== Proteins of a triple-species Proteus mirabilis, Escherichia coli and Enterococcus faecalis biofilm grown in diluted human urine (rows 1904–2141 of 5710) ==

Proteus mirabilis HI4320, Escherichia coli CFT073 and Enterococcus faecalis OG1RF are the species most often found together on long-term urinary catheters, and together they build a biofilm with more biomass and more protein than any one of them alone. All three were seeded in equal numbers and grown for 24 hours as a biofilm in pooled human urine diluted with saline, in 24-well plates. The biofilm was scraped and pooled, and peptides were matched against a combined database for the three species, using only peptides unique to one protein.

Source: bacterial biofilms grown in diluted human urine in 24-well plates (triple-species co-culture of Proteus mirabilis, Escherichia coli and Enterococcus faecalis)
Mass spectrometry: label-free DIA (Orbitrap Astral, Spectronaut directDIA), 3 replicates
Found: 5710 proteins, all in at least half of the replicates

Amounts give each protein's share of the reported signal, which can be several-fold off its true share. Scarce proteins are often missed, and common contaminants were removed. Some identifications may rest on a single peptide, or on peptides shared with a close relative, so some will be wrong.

{"rank": 1904, "id": "WP_012368837.1", "protein": "SIR2 family protein", "organism": "", "share (ppm)": 71}
{"rank": 1905, "id": "glcB", "protein": "Malate synthase G", "organism": "Escherichia coli", "share (ppm)": 71}
{"rank": 1906, "id": "WP_000807752.1", "protein": "flavodoxin", "organism": "", "share (ppm)": 71}
{"rank": 1907, "id": "WP_000499788.1", "protein": "tRNA uridine-5-carboxymethylaminomethyl(34) synthesis enzyme MnmG", "organism": "", "share (ppm)": 71}
{"rank": 1908, "id": "panD", "protein": "Aspartate 1-decarboxylase", "organism": "Proteus mirabilis", "share (ppm)": 71}
{"rank": 1909, "id": "WP_012368657.1", "protein": "glycosyltransferase family 9 protein", "organism": "", "share (ppm)": 71}
{"rank": 1910, "id": "WP_004242909.1", "protein": "GNAT family N-acetyltransferase", "organism": "", "share (ppm)": 71}
{"rank": 1911, "id": "WP_002385276.1", "protein": "ABC transporter ATP-binding protein", "organism": "", "share (ppm)": 71}
{"rank": 1912, "id": "WP_002355114.1", "protein": "TVP38/TMEM64 family protein", "organism": "", "share (ppm)": 71}
{"rank": 1913, "id": "WP_000698972.1", "protein": "exonuclease subunit SbcC", "organism": "", "share (ppm)": 71}
{"rank": 1914, "id": "WP_001296301.1", "protein": "MurR/RpiR family transcriptional regulator", "organism": "", "share (ppm)": 71}
{"rank": 1915, "id": "WP_012368637.1", "protein": "type II toxin-antitoxin system HipA family toxin", "organism": "", "share (ppm)": 71}
{"rank": 1916, "id": "WP_004247209.1", "protein": "protein translocase subunit SecF", "organism": "", "share (ppm)": 71}
{"rank": 1917, "id": "WP_086935863.1", "protein": "thiamine ABC transporter substrate binding subunit", "organism": "", "share (ppm)": 71}
{"rank": 1918, "id": "WP_000595482.1", "protein": "UDP-3-O-acyl-N-acetylglucosamine deacetylase", "organism": "", "share (ppm)": 71}
{"rank": 1919, "id": "WP_012368031.1", "protein": "ChaN family lipoprotein", "organism": "", "share (ppm)": 71}
{"rank": 1920, "id": "proA", "protein": "Gamma-glutamyl phosphate reductase", "organism": "Escherichia coli", "share (ppm)": 71}
{"rank": 1921, "id": "WP_000135058.1", "protein": "DNA-directed RNA polymerase subunit omega", "organism": "", "share (ppm)": 71}
{"rank": 1922, "id": "rnc", "protein": "Ribonuclease 3", "organism": "Proteus mirabilis", "share (ppm)": 71}
{"rank": 1923, "id": "WP_004246229.1", "protein": "RidA family protein", "organism": "", "share (ppm)": 71}
{"rank": 1924, "id": "WP_002357968.1", "protein": "transcription termination factor Rho", "organism": "", "share (ppm)": 70}
{"rank": 1925, "id": "WP_004246349.1", "protein": "UDP-N-acetylglucosamine 2-epimerase (non-hydrolyzing)", "organism": "", "share (ppm)": 70}
{"rank": 1926, "id": "WP_000570668.1", "protein": "ribosome-dependent GTPase TypA", "organism": "", "share (ppm)": 70}
{"rank": 1927, "id": "WP_001298417.1", "protein": "superoxide dismutase", "organism": "", "share (ppm)": 70}
{"rank": 1928, "id": "betA", "protein": "Oxygen-dependent choline dehydrogenase", "organism": "Proteus mirabilis", "share (ppm)": 70}
{"rank": 1929, "id": "WP_000225230.1", "protein": "bifunctional chorismate mutase/prephenate dehydrogenase", "organism": "", "share (ppm)": 70}
{"rank": 1930, "id": "WP_004252255.1", "protein": "multidrug efflux MFS transporter periplasmic adaptor subunit EmrA", "organism": "", "share (ppm)": 70}
{"rank": 1931, "id": "WP_004239723.1", "protein": "thioesterase domain-containing protein", "organism": "", "share (ppm)": 70}
{"rank": 1932, "id": "WP_001185665.1", "protein": "cell division topological specificity factor MinE", "organism": "", "share (ppm)": 70}
{"rank": 1933, "id": "WP_001199372.1", "protein": "altronate dehydratase", "organism": "", "share (ppm)": 70}
{"rank": 1934, "id": "treA", "protein": "Periplasmic trehalase", "organism": "Escherichia coli", "share (ppm)": 70}
{"rank": 1935, "id": "WP_002354718.1", "protein": "ATP-dependent Clp protease ATP-binding subunit", "organism": "", "share (ppm)": 70}
{"rank": 1936, "id": "WP_004244894.1", "protein": "helix-turn-helix transcriptional regulator", "organism": "", "share (ppm)": 70}
{"rank": 1937, "id": "WP_001443216.1", "protein": "NADPH-dependent ferric chelate reductase NfeF", "organism": "", "share (ppm)": 70}
{"rank": 1938, "id": "WP_004242571.1", "protein": "GAF domain-containing protein", "organism": "", "share (ppm)": 70}
{"rank": 1939, "id": "WP_000763758.1", "protein": "FMN-binding protein MioC", "organism": "", "share (ppm)": 70}
{"rank": 1940, "id": "WP_001125331.1", "protein": "TIGR04211 family SH3 domain-containing protein", "organism": "", "share (ppm)": 70}
{"rank": 1941, "id": "WP_004244532.1", "protein": "glutathione S-transferase", "organism": "", "share (ppm)": 70}
{"rank": 1942, "id": "WP_000228655.1", "protein": "PTS mannose transporter subunit IID", "organism": "", "share (ppm)": 70}
{"rank": 1943, "id": "WP_000246575.1", "protein": "class 1b ribonucleoside-diphosphate reductase subunit alpha", "organism": "", "share (ppm)": 70}
{"rank": 1944, "id": "WP_001331683.1", "protein": "glutathione-dependent disulfide-bond oxidoreductase", "organism": "", "share (ppm)": 70}
{"rank": 1945, "id": "WP_004244549.1", "protein": "arginine ABC transporter permease ArtQ", "organism": "", "share (ppm)": 70}
{"rank": 1946, "id": "WP_000089583.1", "protein": "TonB-dependent heme/hemoglobin receptor ChuA/ShuA", "organism": "", "share (ppm)": 69}
{"rank": 1947, "id": "WP_004250983.1", "protein": "glutamate:gamma-aminobutyrate antiporter", "organism": "", "share (ppm)": 69}
{"rank": 1948, "id": "PMI3225", "protein": "UPF0114 protein PMI3225", "organism": "Proteus mirabilis", "share (ppm)": 69}
{"rank": 1949, "id": "WP_002388874.1", "protein": "endocarditis and biofilm-associated pilus major subunit EbpC", "organism": "", "share (ppm)": 69}
{"rank": 1950, "id": "rsmH", "protein": "Ribosomal RNA small subunit methyltransferase H", "organism": "Escherichia coli", "share (ppm)": 69}
{"rank": 1951, "id": "WP_000710769.1", "protein": "50S ribosomal protein L31", "organism": "", "share (ppm)": 69}
{"rank": 1952, "id": "WP_001304750.1", "protein": "trifunctional transcriptional regulator/proline dehydrogenase/L-glutamate gamma-semialdehyde dehydrogenase", "organism": "", "share (ppm)": 69}
{"rank": 1953, "id": "rodZ", "protein": "Cytoskeleton protein RodZ", "organism": "Escherichia coli", "share (ppm)": 69}
{"rank": 1954, "id": "WP_012368303.1", "protein": "", "organism": "", "share (ppm)": 69}
{"rank": 1955, "id": "WP_000689844.1", "protein": "5'-methylthioadenosine/S-adenosylhomocysteine nucleosidase", "organism": "", "share (ppm)": 69}
{"rank": 1956, "id": "WP_000283664.1", "protein": "zinc-binding phosphatase", "organism": "", "share (ppm)": 69}
{"rank": 1957, "id": "atpH", "protein": "ATP synthase subunit delta", "organism": "Enterococcus faecalis", "share (ppm)": 69}
{"rank": 1958, "id": "WP_001005579.1", "protein": "phosphoenolpyruvate carboxylase", "organism": "", "share (ppm)": 69}
{"rank": 1959, "id": "WP_004245326.1", "protein": "ribonuclease G", "organism": "", "share (ppm)": 69}
{"rank": 1960, "id": "WP_004246370.1", "protein": "DUF413 domain-containing protein", "organism": "", "share (ppm)": 69}
{"rank": 1961, "id": "WP_001295556.1", "protein": "preprotein translocase subunit SecG", "organism": "", "share (ppm)": 68}
{"rank": 1962, "id": "WP_000918171.1", "protein": "bifunctional glycosyl transferase/transpeptidase", "organism": "", "share (ppm)": 68}
{"rank": 1963, "id": "WP_000877109.1", "protein": "YceH family protein", "organism": "", "share (ppm)": 68}
{"rank": 1964, "id": "WP_000166277.1", "protein": "ribosome biogenesis factor YjgA", "organism": "", "share (ppm)": 68}
{"rank": 1965, "id": "WP_001298588.1", "protein": "serine endoprotease DegQ", "organism": "", "share (ppm)": 68}
{"rank": 1966, "id": "WP_012368816.1", "protein": "", "organism": "", "share (ppm)": 68}
{"rank": 1967, "id": "WP_004249859.1", "protein": "phosphoglycolate phosphatase", "organism": "", "share (ppm)": 68}
{"rank": 1968, "id": "ubiG", "protein": "Ubiquinone biosynthesis O-methyltransferase", "organism": "Proteus mirabilis", "share (ppm)": 68}
{"rank": 1969, "id": "WP_012367984.1", "protein": "", "organism": "", "share (ppm)": 68}
{"rank": 1970, "id": "WP_004249472.1", "protein": "DUF1190 family protein", "organism": "", "share (ppm)": 68}
{"rank": 1971, "id": "WP_004244835.1", "protein": "tRNA (guanosine(46)-N7)-methyltransferase TrmB", "organism": "", "share (ppm)": 68}
{"rank": 1972, "id": "WP_000253506.1", "protein": "hydroxycarboxylate dehydrogenase HcXB", "organism": "", "share (ppm)": 68}
{"rank": 1973, "id": "WP_000673464.1", "protein": "DNA polymerase III subunit beta", "organism": "", "share (ppm)": 68}
{"rank": 1974, "id": "WP_001219315.1", "protein": "fructokinase", "organism": "", "share (ppm)": 68}
{"rank": 1975, "id": "WP_000653952.1", "protein": "DNA-directed RNA polymerase subunit beta'", "organism": "", "share (ppm)": 68}
{"rank": 1976, "id": "WP_012368272.1", "protein": "", "organism": "", "share (ppm)": 68}
{"rank": 1977, "id": "WP_001138117.1", "protein": "30S ribosomal protein S19", "organism": "", "share (ppm)": 68}
{"rank": 1978, "id": "WP_012368268.1", "protein": "5-(carboxyamino)imidazole ribonucleotide mutase", "organism": "", "share (ppm)": 68}
{"rank": 1979, "id": "WP_001298237.1", "protein": "D-hexose-6-phosphate mutarotase", "organism": "", "share (ppm)": 68}
{"rank": 1980, "id": "WP_000537432.1", "protein": "thioredoxin-disulfide reductase", "organism": "", "share (ppm)": 68}
{"rank": 1981, "id": "WP_000017354.1", "protein": "glycerol-3-phosphate 1-O-acyltransferase PlsB", "organism": "", "share (ppm)": 68}
{"rank": 1982, "id": "murA", "protein": "UDP-N-acetylglucosamine 1-carboxyvinyltransferase", "organism": "Proteus mirabilis", "share (ppm)": 68}
{"rank": 1983, "id": "nuoI", "protein": "NADH-quinone oxidoreductase subunit I", "organism": "Proteus mirabilis", "share (ppm)": 68}
{"rank": 1984, "id": "WP_012367684.1", "protein": "", "organism": "", "share (ppm)": 67}
{"rank": 1985, "id": "WP_001170643.1", "protein": "mannose-6-phosphate isomerase", "organism": "", "share (ppm)": 67}
{"rank": 1986, "id": "WP_012367634.1", "protein": "hypothetical protein", "organism": "", "share (ppm)": 67}
{"rank": 1987, "id": "WP_001203437.1", "protein": "outer membrane protein assembly factor BamE", "organism": "", "share (ppm)": 67}
{"rank": 1988, "id": "WP_001131236.1", "protein": "glycine betaine ABC transporter substrate-binding protein OsmF", "organism": "", "share (ppm)": 67}
{"rank": 1989, "id": "WP_000022766.1", "protein": "tagatose-bisphosphate aldolase subunit KbaY", "organism": "", "share (ppm)": 67}
{"rank": 1990, "id": "WP_000553553.1", "protein": "cytidine deaminase", "organism": "", "share (ppm)": 67}
{"rank": 1991, "id": "WP_000007116.1", "protein": "ATP-dependent RNA helicase RhlE", "organism": "", "share (ppm)": 67}
{"rank": 1992, "id": "WP_012368534.1", "protein": "", "organism": "", "share (ppm)": 67}
{"rank": 1993, "id": "WP_004245558.1", "protein": "ADP-ribose diphosphatase", "organism": "", "share (ppm)": 67}
{"rank": 1994, "id": "WP_012368687.1", "protein": "", "organism": "", "share (ppm)": 67}
{"rank": 1995, "id": "WP_001443134.1", "protein": "peptidyl-dipeptidase Dcp", "organism": "", "share (ppm)": 67}
{"rank": 1996, "id": "WP_004247801.1", "protein": "16S rRNA pseudouridine(516) synthase RsuA", "organism": "", "share (ppm)": 67}
{"rank": 1997, "id": "WP_002357943.1", "protein": "MBL fold metallo-hydrolase", "organism": "", "share (ppm)": 66}
{"rank": 1998, "id": "WP_001277797.1", "protein": "succinyl-diaminopimelate desuccinylase", "organism": "", "share (ppm)": 66}
{"rank": 1999, "id": "WP_001295966.1", "protein": "NADH-quinone dehydrogenase", "organism": "", "share (ppm)": 66}
{"rank": 2000, "id": "WP_000227959.1", "protein": "bifunctional demethylmenaquinone methyltransferase/2-methoxy-6-polyprenyl-1,4-benzoquinol methylase UbiE", "organism": "", "share (ppm)": 66}
{"rank": 2001, "id": "WP_001118930.1", "protein": "30S ribosomal protein S14", "organism": "", "share (ppm)": 66}
{"rank": 2002, "id": "WP_004252258.1", "protein": "bifunctional acetate--CoA ligase family protein/GNAT family N-acetyltransferase", "organism": "", "share (ppm)": 66}
{"rank": 2003, "id": "WP_000896740.1", "protein": "gluconokinase", "organism": "", "share (ppm)": 66}
{"rank": 2004, "id": "WP_004246316.1", "protein": "sugar/pyridoxal phosphate phosphatase YigL", "organism": "", "share (ppm)": 66}
{"rank": 2005, "id": "WP_000096851.1", "protein": "molybdate ABC transporter ATP-binding protein ModF", "organism": "", "share (ppm)": 66}
{"rank": 2006, "id": "lpxC", "protein": "UDP-3-O-acyl-N-acetylglucosamine deacetylase", "organism": "Proteus mirabilis", "share (ppm)": 66}
{"rank": 2007, "id": "WP_012368616.1", "protein": "", "organism": "", "share (ppm)": 66}
{"rank": 2008, "id": "ftsP", "protein": "Cell division protein FtsP", "organism": "Proteus mirabilis", "share (ppm)": 66}
{"rank": 2009, "id": "WP_012367911.1", "protein": "HlyD family efflux transporter periplasmic adaptor subunit", "organism": "", "share (ppm)": 66}
{"rank": 2010, "id": "WP_012368650.1", "protein": "", "organism": "", "share (ppm)": 66}
{"rank": 2011, "id": "WP_004246119.1", "protein": "ubiquinone biosynthesis regulatory protein kinase UbiB", "organism": "", "share (ppm)": 66}
{"rank": 2012, "id": "WP_004243692.1", "protein": "NADH-quinone oxidoreductase subunit NuoF", "organism": "", "share (ppm)": 66}
{"rank": 2013, "id": "WP_004244806.1", "protein": "class II glutamine amidotransferase", "organism": "", "share (ppm)": 66}
{"rank": 2014, "id": "miaA", "protein": "tRNA dimethylallyltransferase", "organism": "Proteus mirabilis", "share (ppm)": 66}
{"rank": 2015, "id": "WP_012368551.1", "protein": "Fe(2+) transporter permease subunit FeoB", "organism": "", "share (ppm)": 66}
{"rank": 2016, "id": "WP_004244674.1", "protein": "ABC transporter ATP-binding protein", "organism": "", "share (ppm)": 66}
{"rank": 2017, "id": "rimO", "protein": "Ribosomal protein uS12 methylthiotransferase RimO", "organism": "Proteus mirabilis", "share (ppm)": 66}
{"rank": 2018, "id": "WP_002383065.1", "protein": "PTS mannose/fructose/sorbose transporter subunit IIAB", "organism": "", "share (ppm)": 66}
{"rank": 2019, "id": "WP_002357651.1", "protein": "PTS fructose transporter subunit IIB", "organism": "", "share (ppm)": 66}
{"rank": 2020, "id": "clsA", "protein": "Cardiolipin synthase A", "organism": "Proteus mirabilis", "share (ppm)": 65}
{"rank": 2021, "id": "WP_002413706.1", "protein": "", "organism": "", "share (ppm)": 65}
{"rank": 2022, "id": "WP_000572452.1", "protein": "molybdopterin-dependent oxidoreductase FAD-binding subunit", "organism": "", "share (ppm)": 65}
{"rank": 2023, "id": "WP_004243841.1", "protein": "Fe-S cluster assembly protein IscX", "organism": "", "share (ppm)": 65}
{"rank": 2024, "id": "WP_002356926.1", "protein": "", "organism": "", "share (ppm)": 65}
{"rank": 2025, "id": "WP_004245032.1", "protein": "LemA family protein", "organism": "", "share (ppm)": 65}
{"rank": 2026, "id": "WP_004246107.1", "protein": "NAD(P)H-flavin reductase", "organism": "", "share (ppm)": 65}
{"rank": 2027, "id": "WP_001274684.1", "protein": "phosphoribulokinase", "organism": "", "share (ppm)": 65}
{"rank": 2028, "id": "WP_001094473.1", "protein": "L-aspartate oxidase", "organism": "", "share (ppm)": 65}
{"rank": 2029, "id": "WP_000429656.1", "protein": "BolA family iron metabolism protein IbaG", "organism": "", "share (ppm)": 65}
{"rank": 2030, "id": "WP_012368681.1", "protein": "", "organism": "", "share (ppm)": 65}
{"rank": 2031, "id": "WP_000845107.1", "protein": "aspartate--ammonia ligase", "organism": "", "share (ppm)": 65}
{"rank": 2032, "id": "WP_004248867.1", "protein": "electron transport protein HydN", "organism": "", "share (ppm)": 65}
{"rank": 2033, "id": "WP_000927647.1", "protein": "CDP-glycerol glycerophosphotransferase family protein", "organism": "", "share (ppm)": 65}
{"rank": 2034, "id": "WP_004246812.1", "protein": "23S rRNA pseudouridine(2604) synthase RluF", "organism": "", "share (ppm)": 65}
{"rank": 2035, "id": "WP_004244352.1", "protein": "2-C-methyl-D-erythritol 4-phosphate cytidylyltransferase", "organism": "", "share (ppm)": 65}
{"rank": 2036, "id": "WP_002355907.1", "protein": "metal-dependent transcriptional regulator", "organism": "", "share (ppm)": 65}
{"rank": 2037, "id": "WP_012367976.1", "protein": "zinc transporter ZntB", "organism": "", "share (ppm)": 64}
{"rank": 2038, "id": "fumC", "protein": "Fumarate hydratase class II", "organism": "Escherichia coli", "share (ppm)": 64}
{"rank": 2039, "id": "WP_000076277.1", "protein": "ribonuclease R", "organism": "", "share (ppm)": 64}
{"rank": 2040, "id": "WP_000186369.1", "protein": "Nramp family divalent metal transporter", "organism": "", "share (ppm)": 64}
{"rank": 2041, "id": "WP_004246120.1", "protein": "SCP2 domain-containing protein", "organism": "", "share (ppm)": 64}
{"rank": 2042, "id": "WP_001008535.1", "protein": "3-oxoacyl-ACP reductase FabG", "organism": "", "share (ppm)": 64}
{"rank": 2043, "id": "WP_012367933.1", "protein": "", "organism": "", "share (ppm)": 64}
{"rank": 2044, "id": "WP_004243315.1", "protein": "divalent-cation tolerance protein CutA", "organism": "", "share (ppm)": 64}
{"rank": 2045, "id": "WP_002355768.1", "protein": "pyridoxal phosphate-dependent aminotransferase", "organism": "", "share (ppm)": 64}
{"rank": 2046, "id": "gltX", "protein": "Glutamate--tRNA ligase", "organism": "Escherichia coli", "share (ppm)": 64}
{"rank": 2047, "id": "ureG", "protein": "Urease accessory protein UreG", "organism": "Proteus mirabilis", "share (ppm)": 64}
{"rank": 2048, "id": "WP_000425646.1", "protein": "acetolactate synthase 3 large subunit", "organism": "", "share (ppm)": 64}
{"rank": 2049, "id": "WP_001346533.1", "protein": "arginine deiminase", "organism": "", "share (ppm)": 64}
{"rank": 2050, "id": "WP_001285288.1", "protein": "glutamate 5-kinase", "organism": "", "share (ppm)": 64}
{"rank": 2051, "id": "WP_002383336.1", "protein": "preprotein translocase subunit YajC", "organism": "", "share (ppm)": 64}
{"rank": 2052, "id": "WP_012368439.1", "protein": "", "organism": "", "share (ppm)": 64}
{"rank": 2053, "id": "WP_012368722.1", "protein": "hemolysin family protein", "organism": "", "share (ppm)": 64}
{"rank": 2054, "id": "WP_001298614.1", "protein": "glutamate/aspartate ABC transporter substrate-binding protein GltI", "organism": "", "share (ppm)": 64}
{"rank": 2055, "id": "WP_004244525.1", "protein": "imidazole glycerol phosphate synthase subunit HisH", "organism": "", "share (ppm)": 64}
{"rank": 2056, "id": "proS", "protein": "Proline--tRNA ligase", "organism": "Proteus mirabilis", "share (ppm)": 64}
{"rank": 2057, "id": "WP_001262123.1", "protein": "universal stress protein UspE", "organism": "", "share (ppm)": 64}
{"rank": 2058, "id": "WP_004246317.1", "protein": "lysophospholipase L2", "organism": "", "share (ppm)": 64}
{"rank": 2059, "id": "WP_012367743.1", "protein": "", "organism": "", "share (ppm)": 64}
{"rank": 2060, "id": "WP_000420625.1", "protein": "curved DNA-binding protein", "organism": "", "share (ppm)": 64}
{"rank": 2061, "id": "WP_004246793.1", "protein": "transcription elongation factor GreB", "organism": "", "share (ppm)": 64}
{"rank": 2062, "id": "WP_000288132.1", "protein": "beta-ketoacyl-ACP synthase III", "organism": "", "share (ppm)": 64}
{"rank": 2063, "id": "WP_004244829.1", "protein": "XTP/dITP diphosphatase", "organism": "", "share (ppm)": 64}
{"rank": 2064, "id": "WP_004243867.1", "protein": "two-component system response regulator GlrR", "organism": "", "share (ppm)": 64}
{"rank": 2065, "id": "WP_001169659.1", "protein": "DsrE/F sulfur relay family protein YchN", "organism": "", "share (ppm)": 64}
{"rank": 2066, "id": "hemC", "protein": "Porphobilinogen deaminase", "organism": "Escherichia coli", "share (ppm)": 64}
{"rank": 2067, "id": "WP_002357530.1", "protein": "pyruvate formate-lyase-activating protein", "organism": "", "share (ppm)": 64}
{"rank": 2068, "id": "WP_012367809.1", "protein": "", "organism": "", "share (ppm)": 63}
{"rank": 2069, "id": "rdgB", "protein": "dITP/XTP pyrophosphatase", "organism": "Escherichia coli", "share (ppm)": 63}
{"rank": 2070, "id": "WP_000368046.1", "protein": "posphoenolpyruvate synthetase regulatory kinase/phosphorylase PpsR", "organism": "", "share (ppm)": 63}
{"rank": 2071, "id": "WP_001202329.1", "protein": "Rcs stress response system protein RcsF", "organism": "", "share (ppm)": 63}
{"rank": 2072, "id": "WP_001295473.1", "protein": "uracil phosphoribosyltransferase", "organism": "", "share (ppm)": 63}
{"rank": 2073, "id": "WP_000200106.1", "protein": "bifunctional chorismate mutase/prephenate dehydratase", "organism": "", "share (ppm)": 63}
{"rank": 2074, "id": "WP_012367970.1", "protein": "bifunctional indole-3-glycerol-phosphate synthase TrpC/phosphoribosylanthranilate isomerase TrpF", "organism": "", "share (ppm)": 63}
{"rank": 2075, "id": "WP_012368164.1", "protein": "flagellar biogenesis regulator UmoC", "organism": "", "share (ppm)": 63}
{"rank": 2076, "id": "WP_004245014.1", "protein": "D-serine transporter DsdX", "organism": "", "share (ppm)": 63}
{"rank": 2077, "id": "WP_000413174.1", "protein": "site-specific DNA-methyltransferase", "organism": "", "share (ppm)": 63}
{"rank": 2078, "id": "WP_012367896.1", "protein": "", "organism": "", "share (ppm)": 63}
{"rank": 2079, "id": "WP_012368815.1", "protein": "", "organism": "", "share (ppm)": 63}
{"rank": 2080, "id": "WP_000584549.1", "protein": "bifunctional tetrahydrofolate synthase/dihydrofolate synthase", "organism": "", "share (ppm)": 63}
{"rank": 2081, "id": "WP_000359446.1", "protein": "peptidase T", "organism": "", "share (ppm)": 63}
{"rank": 2082, "id": "WP_002386268.1", "protein": "GNAT family N-acetyltransferase", "organism": "", "share (ppm)": 63}
{"rank": 2083, "id": "lpoA", "protein": "Penicillin-binding protein activator LpoA", "organism": "Escherichia coli", "share (ppm)": 63}
{"rank": 2084, "id": "WP_001295296.1", "protein": "outer membrane protein OmpX", "organism": "", "share (ppm)": 63}
{"rank": 2085, "id": "PMI2039", "protein": "UPF0231 protein PMI2039", "organism": "Proteus mirabilis", "share (ppm)": 63}
{"rank": 2086, "id": "WP_004243291.1", "protein": "methylphosphonate esterase", "organism": "", "share (ppm)": 63}
{"rank": 2087, "id": "WP_001182956.1", "protein": "N(4)-acetylcytidine aminohydrolase", "organism": "", "share (ppm)": 63}
{"rank": 2088, "id": "WP_004246130.1", "protein": "hypothetical protein", "organism": "", "share (ppm)": 63}
{"rank": 2089, "id": "WP_000284277.1", "protein": "fumarylacetoacetate hydrolase family protein", "organism": "", "share (ppm)": 63}
{"rank": 2090, "id": "WP_000096035.1", "protein": "methionine synthase", "organism": "", "share (ppm)": 63}
{"rank": 2091, "id": "WP_004246681.1", "protein": "sodium-dependent transporter", "organism": "", "share (ppm)": 63}
{"rank": 2092, "id": "WP_002364837.1", "protein": "polysaccharide biosynthesis protein", "organism": "", "share (ppm)": 63}
{"rank": 2093, "id": "WP_002381294.1", "protein": "KUP/HAK/KT family potassium transporter", "organism": "", "share (ppm)": 63}
{"rank": 2094, "id": "WP_004246054.1", "protein": "D-alanyl-D-alanine carboxypeptidase DacA", "organism": "", "share (ppm)": 63}
{"rank": 2095, "id": "WP_002413464.1", "protein": "", "organism": "", "share (ppm)": 63}
{"rank": 2096, "id": "WP_000776774.1", "protein": "phospholipid-binding lipoprotein MlaA", "organism": "", "share (ppm)": 63}
{"rank": 2097, "id": "WP_000249989.1", "protein": "DNA polymerase I", "organism": "", "share (ppm)": 63}
{"rank": 2098, "id": "WP_000611804.1", "protein": "glutamate--cysteine ligase", "organism": "", "share (ppm)": 63}
{"rank": 2099, "id": "WP_000684325.1", "protein": "30S ribosomal protein S6--L-glutamate ligase", "organism": "", "share (ppm)": 62}
{"rank": 2100, "id": "cca", "protein": "CCA-adding enzyme", "organism": "Enterococcus faecalis", "share (ppm)": 62}
{"rank": 2101, "id": "WP_004245445.1", "protein": "D-glycero-beta-D-manno-heptose 1,7-bisphosphate 7-phosphatase", "organism": "", "share (ppm)": 62}
{"rank": 2102, "id": "WP_012367927.1", "protein": "ABC-F family ATPase", "organism": "", "share (ppm)": 62}
{"rank": 2103, "id": "WP_004245126.1", "protein": "ribokinase", "organism": "", "share (ppm)": 62}
{"rank": 2104, "id": "lexA", "protein": "LexA repressor", "organism": "Proteus mirabilis", "share (ppm)": 62}
{"rank": 2105, "id": "WP_012367708.1", "protein": "", "organism": "", "share (ppm)": 62}
{"rank": 2106, "id": "WP_000081882.1", "protein": "maltodextrin phosphorylase", "organism": "", "share (ppm)": 62}
{"rank": 2107, "id": "WP_001295424.1", "protein": "uridine kinase", "organism": "", "share (ppm)": 62}
{"rank": 2108, "id": "WP_012367703.1", "protein": "", "organism": "", "share (ppm)": 62}
{"rank": 2109, "id": "WP_002359020.1", "protein": "RodZ domain-containing protein", "organism": "", "share (ppm)": 62}
{"rank": 2110, "id": "WP_001197423.1", "protein": "L-idonate 5-dehydrogenase", "organism": "", "share (ppm)": 62}
{"rank": 2111, "id": "WP_004246852.1", "protein": "23S rRNA (adenine(2030)-N(6))-methyltransferase RlmJ", "organism": "", "share (ppm)": 62}
{"rank": 2112, "id": "lolB", "protein": "Outer-membrane lipoprotein LolB", "organism": "Escherichia coli", "share (ppm)": 62}
{"rank": 2113, "id": "nuoA", "protein": "NADH-quinone oxidoreductase subunit A", "organism": "Proteus mirabilis", "share (ppm)": 62}
{"rank": 2114, "id": "WP_002413499.1", "protein": "ureidoglycolate dehydrogenase", "organism": "", "share (ppm)": 62}
{"rank": 2115, "id": "WP_001219160.1", "protein": "gamma-glutamylcyclotransferase", "organism": "", "share (ppm)": 62}
{"rank": 2116, "id": "WP_004248952.1", "protein": "trp operon repressor", "organism": "", "share (ppm)": 61}
{"rank": 2117, "id": "WP_012368502.1", "protein": "", "organism": "", "share (ppm)": 61}
{"rank": 2118, "id": "WP_000517097.1", "protein": "protein YibT", "organism": "", "share (ppm)": 61}
{"rank": 2119, "id": "WP_004244918.1", "protein": "MR/P fimbria adhesin subunit MrpH", "organism": "", "share (ppm)": 61}
{"rank": 2120, "id": "WP_012368504.1", "protein": "HAD family hydrolase", "organism": "", "share (ppm)": 61}
{"rank": 2121, "id": "WP_000130305.1", "protein": "ATP-dependent protease ATP-binding subunit ClpX", "organism": "", "share (ppm)": 61}
{"rank": 2122, "id": "WP_004244520.1", "protein": "YbaK/prolyl-tRNA synthetase associated domain-containing protein", "organism": "", "share (ppm)": 61}
{"rank": 2123, "id": "WP_004244436.1", "protein": "cell envelope integrity protein TolA", "organism": "", "share (ppm)": 61}
{"rank": 2124, "id": "WP_001040205.1", "protein": "30S ribosome-binding factor RbfA", "organism": "", "share (ppm)": 61}
{"rank": 2125, "id": "WP_004242544.1", "protein": "type I methionyl aminopeptidase", "organism": "", "share (ppm)": 61}
{"rank": 2126, "id": "WP_002365340.1", "protein": "formate/nitrite transporter family protein", "organism": "", "share (ppm)": 61}
{"rank": 2127, "id": "WP_000080885.1", "protein": "cyclic pyranopterin monophosphate synthase MoaC", "organism": "", "share (ppm)": 61}
{"rank": 2128, "id": "WP_004246135.1", "protein": "GNAT family N-acetyltransferase", "organism": "", "share (ppm)": 61}
{"rank": 2129, "id": "WP_000485012.1", "protein": "exoribonuclease II", "organism": "", "share (ppm)": 61}
{"rank": 2130, "id": "WP_000242755.1", "protein": "cAMP-activated global transcriptional regulator CRP", "organism": "", "share (ppm)": 61}
{"rank": 2131, "id": "WP_004243142.1", "protein": "DNA-binding transcriptional activator PunR", "organism": "", "share (ppm)": 61}
{"rank": 2132, "id": "WP_002382128.1", "protein": "mechanosensitive ion channel family protein", "organism": "", "share (ppm)": 61}
{"rank": 2133, "id": "WP_001305065.1", "protein": "Der GTPase-activating protein YihI", "organism": "", "share (ppm)": 61}
{"rank": 2134, "id": "WP_004247118.1", "protein": "NUDIX hydrolase", "organism": "", "share (ppm)": 61}
{"rank": 2135, "id": "WP_004244947.1", "protein": "homoprotocatechuate degradation operon regulator HpaR", "organism": "", "share (ppm)": 61}
{"rank": 2136, "id": "WP_000111043.1", "protein": "pyruvate formate lyase 1-activating protein", "organism": "", "share (ppm)": 61}
{"rank": 2137, "id": "WP_000132059.1", "protein": "acyl carrier protein", "organism": "", "share (ppm)": 61}
{"rank": 2138, "id": "WP_001295992.1", "protein": "YcgL domain-containing protein", "organism": "", "share (ppm)": 61}
{"rank": 2139, "id": "epmA", "protein": "Elongation factor P--(R)-beta-lysine ligase", "organism": "Proteus mirabilis", "share (ppm)": 61}
{"rank": 2140, "id": "WP_012368305.1", "protein": "", "organism": "", "share (ppm)": 60}
{"rank": 2141, "id": "WP_170827679.1", "protein": "ABC transporter substrate-binding protein", "organism": "", "share (ppm)": 60}